Brain phosphoproteome of K3 tauopathy mice compared with wild-type mice

K3 mice carry a transgene for human Tau with the K369I mutation, which is linked to frontotemporal dementia, and develop Tau pathology in neurons. Phosphopeptides from left brain hemispheres without cerebellum of vehicle-treated male K3 and wild-type mice were enriched on titanium dioxide and quantified with TMTpro tags.

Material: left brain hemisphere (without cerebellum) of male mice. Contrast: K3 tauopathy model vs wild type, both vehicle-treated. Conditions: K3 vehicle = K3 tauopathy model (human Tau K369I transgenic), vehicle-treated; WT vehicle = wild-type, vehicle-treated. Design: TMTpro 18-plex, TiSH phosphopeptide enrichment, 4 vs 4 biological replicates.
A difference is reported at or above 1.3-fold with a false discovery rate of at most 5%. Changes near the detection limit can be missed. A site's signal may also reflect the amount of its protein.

Of 7340 phosphorylation sites tested, 30 were higher and 12 lower in “K3 vehicle” than in “WT vehicle”.

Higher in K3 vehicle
gene name	site	accession	fold change	consistent replicates	q
MAPT	S721	A2A5Y6	3.8×	4/4	4e-07
MAPT	T525	A2A5Y6	3.7×	4/4	3e-05
MAPT	S507	A2A5Y6	2.9×	4/4	2e-05
MAPT	S712	A2A5Y6	2.8×	4/4	2e-05
MAPT	S510	A2A5Y6	2.7×	4/4	2e-05
MAPT	T711	A2A5Y6	2.5×	4/4	0.002
MAPT	S704	A2A5Y6	2.4×	4/4	4e-05
Mapt	T523	P10637	2.2×	4/4	0.02
MAPT	S522	A2A5Y6	2.1×	4/4	4e-05
MAPT	S708	A2A5Y6	2.1×	4/4	0.0007
MAPT	T520	A2A5Y6	2.1×	4/4	6e-05
MAPT	S506	A2A5Y6	2.1×	4/4	0.0002
Canx	S56	P35564	2.1×	4/4	0.0005
Dpysl4	S570	O35098	1.9×	4/4	0.0006
MAPT	Y702	A2A5Y6	1.9×	4/4	0.004
Dpysl3	T514	Q62188	1.6×	4/4	0.0003
Tuba1b/Tuba3a/Tuba1a/…	S54	P05213	1.6×	4/4	0.0003
Dpysl5	S538	Q9EQF6	1.5×	4/4	0.007
Ssh1	S929	Q76I79	1.5×	4/4	0.02
Dpysl3	T509	Q62188	1.4×	4/4	0.0006
Dpysl3	T508	Q62188	1.4×	4/4	0.0006
Dpysl5	T514	Q9EQF6	1.4×	4/4	0.02
Dpysl3	S536	Q62188	1.4×	4/4	0.005
Mapk8ip3	T764	J3QNR6	1.4×	4/4	0.03
Crmp1	S8	P97427	1.4×	4/4	0.002
Sh3bp5l	S342	Q99LH9	1.4×	4/4	0.03
Tuba1b/Tuba3a/Tuba1a/…	T51	P05213	1.4×	4/4	0.02
Dpysl5	T509	Q9EQF6	1.4×	4/4	0.005
Dpysl5	S534	Q9EQF6	1.3×	4/4	0.04
Dpysl3	S539	Q62188	1.3×	4/4	0.005

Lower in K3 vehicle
gene	residue	accession	fold change	consistent replicates	q
Plcb1	S477	Q9Z1B3	1.9×	4/4	0.0003
Aak1	S668	Q3UHJ0	1.7×	4/4	0.01
Plcb1	S853	Q9Z1B3	1.7×	4/4	0.003
Plcb1	S1197	Q9Z1B3	1.6×	4/4	0.01
Plcb1	S582	Q9Z1B3	1.6×	4/4	0.0006
Plcb1	S982	Q9Z1B3	1.6×	4/4	0.0008
Plcb1	S848	Q9Z1B3	1.5×	4/4	0.0004
Dact3	S290	Q0PHV7	1.5×	4/4	0.03
Nefm	T565	P08553	1.4×	4/4	0.04
Nefm	S605	P08553	1.4×	4/4	0.008
Plcb1	S1177	Q9Z1B3	1.3×	4/4	0.02
Fbxo41	S545	Q6NS60	1.3×	4/4	0.04

Many increased sites are on human Tau, largely reflecting the extra transgenic protein, and the residue numbers follow the longest human Tau isoform. Sites on the collapsin response mediator proteins Dpysl3, Dpysl4, Dpysl5 and Crmp1, which regulate microtubules, also rise; for Dpysl3 this partly follows its higher protein level. The many lower phospholipase C beta 1 sites parallel a lower level of that protein.